**Antibody-guided proximity labeling of the SSBP1 mitochondrial neighbourhood versus PABPC1 in mouse RAW264.7 macrophages (rows 1–234 of 468)**

In antibody-guided proximity labeling, a primary antibody against a chosen protein directs a labeling enzyme to that protein in fixed cells, which tags nearby proteins for streptavidin capture and mass spectrometry. This approach needs no gene transfection. SSBP1 is a single-stranded DNA-binding protein of the mitochondrial nucleoid in the matrix. PABPC1 is a cytoplasmic poly(A)-binding protein that marks stress granules, so comparing the two baits highlights proteins near the mitochondrial matrix rather than in the cytosol.

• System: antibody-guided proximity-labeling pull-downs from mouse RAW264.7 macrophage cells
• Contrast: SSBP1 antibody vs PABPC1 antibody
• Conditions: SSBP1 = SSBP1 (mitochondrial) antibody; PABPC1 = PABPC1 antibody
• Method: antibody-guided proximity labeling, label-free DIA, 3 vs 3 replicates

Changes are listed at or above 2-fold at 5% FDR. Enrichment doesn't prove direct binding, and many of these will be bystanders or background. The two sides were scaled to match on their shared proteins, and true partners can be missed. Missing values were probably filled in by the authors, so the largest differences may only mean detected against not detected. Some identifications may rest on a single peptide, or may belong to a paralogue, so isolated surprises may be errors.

Of 2867 proteins tested, 468 were enriched.

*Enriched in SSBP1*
• Ssbp1	32x, 3/3 agree
• H1-4	8.4x, 3/3 agree
• H1-3	8.1x, 3/3 agree
• Pdhx	7.6x, 3/3 agree
• H1-0	6.7x, 3/3 agree
• Dlat	6.5x, 3/3 agree
• Dlst	6.5x, 3/3 agree
• H1-5	6.3x, 3/3 agree
• Fbxo11	6.3x, 3/3 agree
• Bckdha	6.2x, 3/3 agree
• Grsf1	5.9x, 3/3 agree
• Bzw2	5.9x, 3/3 agree
• H1-2	5.8x, 3/3 agree
• Tfam	5.7x, 3/3 agree
• Arglu1	5.6x, 3/3 agree
• Rpl19	5.5x, 3/3 agree
• Snrnp40	5.4x, 3/3 agree
• Ptma	5.4x, 3/3 agree
• Dbt	5.4x, 3/3 agree
• Pcca	5.2x, 3/3 agree
• Taco1	5x, 3/3 agree
• Acot8	4.9x, 3/3 agree
• Acaca	4.8x, 3/3 agree
• Mccc1	4.7x, 3/3 agree
• Pc	4.7x, 3/3 agree
• Mbnl1	4.7x, 3/3 agree
• Khsrp	4.6x, 3/3 agree
• Tmsb10	4.6x, 3/3 agree
• Acad10	4.6x, 3/3 agree
• Eif3i	4.6x, 3/3 agree
• Slc35f6	4.5x, 3/3 agree
• Tmprss13	4.5x, 3/3 agree
• Fn1	4.5x, 3/3 agree
• Hibadh	4.4x, 3/3 agree
• Loxhd1	4.4x, 3/3 agree
• Hoga1	4.4x, 3/3 agree
• Arg1	4.4x, 3/3 agree
• Rpl35	4.3x, 3/3 agree
• Ndufs4	4.3x, 3/3 agree
• Acadvl	4.3x, 3/3 agree
• Mrpl40	4.3x, 3/3 agree
• Aldh1l2	4.3x, 3/3 agree
• Gdf15	4.3x, 3/3 agree
• Glrx5	4.3x, 3/3 agree
• Pck2	4.2x, 3/3 agree
• Lrch3	4.2x, 3/3 agree
• Pdhb	4.2x, 3/3 agree
• Tsfm	4.2x, 3/3 agree
• Clpx	4.1x, 3/3 agree
• Emc3	4.1x, 3/3 agree
• Luc7l2	4.1x, 3/3 agree
• Cox5b	4.1x, 3/3 agree
• Mrps34	4.1x, 3/3 agree
• Mid1	4x, 3/3 agree
• Acsf2	4x, 3/3 agree
• Aco2	3.9x, 3/3 agree
• Prdx3	3.9x, 3/3 agree
• Ddb1	3.9x, 3/3 agree
• Atp5if1	3.9x, 3/3 agree
• Sepsecs	3.9x, 3/3 agree
• Ptcd2	3.9x, 3/3 agree
• Tmlhe	3.9x, 3/3 agree
• Mthfd2	3.8x, 3/3 agree
• Krt18	3.8x, 3/3 agree
• Rpl36	3.8x, 3/3 agree
• Cdk5	3.8x, 3/3 agree
• Pdk3	3.8x, 3/3 agree
• Akr1e2	3.8x, 3/3 agree
• Ldhb	3.7x, 3/3 agree
• Ndufaf2	3.7x, 3/3 agree
• Tufm	3.7x, 3/3 agree
• Hspd1	3.7x, 3/3 agree
• Pmpcb	3.7x, 3/3 agree
• H1-1	3.7x, 3/3 agree
• Pccb	3.7x, 3/3 agree
• Rpl12	3.7x, 3/3 agree
• Dars2	3.7x, 3/3 agree
• Dnaja3	3.6x, 3/3 agree
• Cs	3.6x, 3/3 agree
• Aldh2	3.6x, 3/3 agree
• Prpf38a	3.6x, 3/3 agree
• Etfa	3.6x, 3/3 agree
• Ak4	3.6x, 3/3 agree
• Mmut	3.6x, 3/3 agree
• Oxct1	3.6x, 3/3 agree
• Ogdh	3.6x, 3/3 agree
• Gatm	3.6x, 3/3 agree
• Idh3a	3.6x, 3/3 agree
• Hspe1	3.6x, 3/3 agree
• Sdha	3.6x, 3/3 agree
• Ca5b	3.6x, 3/3 agree
• Suclg2	3.6x, 3/3 agree
• Hadhb	3.5x, 3/3 agree
• Macrod1	3.5x, 3/3 agree
• Hspa9	3.5x, 3/3 agree
• Lsm4	3.5x, 3/3 agree
• Mthfd1l	3.5x, 3/3 agree
• Cp	3.5x, 3/3 agree
• Sdhb	3.5x, 3/3 agree
• Grpel1	3.5x, 3/3 agree
• Mcm4	3.5x, 3/3 agree
• Pdha1	3.5x, 3/3 agree
• Pitrm1	3.5x, 3/3 agree
• Chchd4	3.5x, 3/3 agree
• Lars2	3.5x, 3/3 agree
• Etfdh	3.5x, 3/3 agree
• Ak3	3.5x, 3/3 agree
• Acaa2	3.4x, 3/3 agree
• Oat	3.4x, 3/3 agree
• Ndufs2	3.4x, 3/3 agree
• Ndufb8	3.4x, 3/3 agree
• Echs1	3.4x, 3/3 agree
• Mrps7	3.4x, 3/3 agree
• Gatb	3.4x, 3/3 agree
• Idh2	3.4x, 3/3 agree
• Ecsit	3.4x, 3/3 agree
• Acsf3	3.4x, 3/3 agree
• Pmpca	3.4x, 3/3 agree
• Plekhh1	3.4x, 3/3 agree
• Cycs	3.4x, 3/3 agree
• Dld	3.4x, 3/3 agree
• Mrpl46	3.3x, 3/3 agree
• Atp5pf	3.3x, 3/3 agree
• Riok2	3.3x, 3/3 agree
• Iscu	3.3x, 3/3 agree
• Hint2	3.3x, 3/3 agree
• Acot9	3.3x, 3/3 agree
• Mars2	3.3x, 3/3 agree
• Gcn1	3.3x, 3/3 agree
• Ndufa12	3.3x, 3/3 agree
• Bphl	3.3x, 3/3 agree
• Micos10	3.3x, 3/3 agree
• Iars2	3.3x, 3/3 agree
• Glud1	3.3x, 3/3 agree
• Acad8	3.3x, 3/3 agree
• C1qbp	3.3x, 3/3 agree
• Gatd3	3.3x, 3/3 agree
• Tars2	3.2x, 3/3 agree
• Noa1	3.2x, 3/3 agree
• Lrpprc	3.2x, 3/3 agree
• Acads	3.2x, 3/3 agree
• Eif2s1	3.2x, 3/3 agree
• Snrnp70	3.2x, 3/3 agree
• Trap1	3.2x, 3/3 agree
• Ivd	3.2x, 3/3 agree
• Uqcrc1	3.2x, 3/3 agree
• Wdfy4	3.2x, 3/3 agree
• Sltm	3.2x, 3/3 agree
• Sucla2	3.2x, 3/3 agree
• Sod1	3.2x, 3/3 agree
• Acot13	3.2x, 3/3 agree
• Cyc1	3.2x, 3/3 agree
• Ndufs1	3.1x, 3/3 agree
• Q3U595, Synaptic plasticity regulator PANTS	3.1x, 3/3 agree
• Hdhd5	3.1x, 3/3 agree
• Atp5pd	3.1x, 3/3 agree
• Mccc2	3.1x, 3/3 agree
• Pycr2	3.1x, 3/3 agree
• Nup93	3.1x, 3/3 agree
• Acadsb	3.1x, 3/3 agree
• Hscb	3.1x, 3/3 agree
• Mtco1	3.1x, 3/3 agree
• Mpst	3.1x, 3/3 agree
• Etfb	3.1x, 3/3 agree
• Cpt1a	3.1x, 3/3 agree
• Lonp1	3.1x, 3/3 agree
• Bckdhb	3.1x, 3/3 agree
• Timm44	3.1x, 3/3 agree
• Gfm1	3.1x, 3/3 agree
• Guk1	3.1x, 3/3 agree
• Ndufa6	3.1x, 3/3 agree
• Polr2h	3.1x, 3/3 agree
• Clpp	3.1x, 3/3 agree
• Idh3g	3.1x, 3/3 agree
• Acad9	3.1x, 3/3 agree
• Nipsnap3b	3.1x, 3/3 agree
• Ndufb10	3.1x, 3/3 agree
• Aldh4a1	3.1x, 3/3 agree
• Ndufs8	3x, 3/3 agree
• Got2	3x, 3/3 agree
• Acadl	3x, 3/3 agree
• Polr2b	3x, 3/3 agree
• Acat1	3x, 3/3 agree
• Hadh	3x, 3/3 agree
• Me2	3x, 3/3 agree
• Fh	3x, 3/3 agree
• Npepl1	3x, 3/3 agree
• Suclg1	3x, 3/3 agree
• Guf1	3x, 3/3 agree
• Mrpl28	3x, 3/3 agree
• Letm1	3x, 3/3 agree
• Cox5a	3x, 3/3 agree
• Aars2	3x, 3/3 agree
• Sars2	3x, 3/3 agree
• Brip1	3x, 3/3 agree
• Gadd45gip1	3x, 3/3 agree
• Hars2	2.9x, 3/3 agree
• Shmt2	2.9x, 3/3 agree
• Bcat2	2.9x, 3/3 agree
• Lyz1	2.9x, 3/3 agree
• Mrps24	2.9x, 3/3 agree
• Gcdh	2.9x, 3/3 agree
• Acadm	2.9x, 3/3 agree
• Aurkaip1	2.9x, 3/3 agree
• Pnpt1	2.9x, 3/3 agree
• Ndufv2	2.9x, 3/3 agree
• Angel2	2.9x, 3/3 agree
• Ndufa7	2.9x, 3/3 agree
• Rpl13a	2.9x, 3/3 agree
• Heatr5a	2.9x, 3/3 agree
• Mdh2	2.9x, 3/3 agree
• Mtco2	2.8x, 3/3 agree
• Mrps5	2.8x, 3/3 agree
• Mrps27	2.8x, 3/3 agree
• Ndufa8	2.8x, 3/3 agree
• Ndufs5	2.8x, 3/3 agree
• Utp6	2.8x, 3/3 agree
• Plrg1	2.8x, 3/3 agree
• Mrps22	2.8x, 3/3 agree
• Txnrd2	2.8x, 3/3 agree
• Tbrg4	2.8x, 3/3 agree
• Sod2	2.8x, 3/3 agree
• Ndufa10	2.8x, 3/3 agree
• Macroh2a1	2.8x, 3/3 agree
• Krt8	2.8x, 3/3 agree
• Cpt2	2.8x, 3/3 agree
• Ndufs3	2.8x, 3/3 agree
• Dglucy	2.8x, 3/3 agree
• Atad3a	2.8x, 3/3 agree
• Pdpr	2.8x, 3/3 agree
• Mecr	2.7x, 3/3 agree
• Uqcrfs1	2.7x, 3/3 agree
• Dhrs7	2.7x, 3/3 agree
• Hadha	2.7x, 3/3 agree

Proteins higher with the SSBP1 antibody include nucleoid and mitochondrial RNA factors (Tfam, Grsf1, Atad3a, Taco1) and subunits of matrix 2-oxoacid dehydrogenase complexes (Pdhx, Dlat, Dlst, Bckdha, Dbt), which fits SSBP1's location in the matrix. Linker histones H1 are also strongly higher, which may reflect labeling of DNA-bound proteins outside mitochondria. This is a comparison between two labeling baits, not a measure of protein amounts in the cell.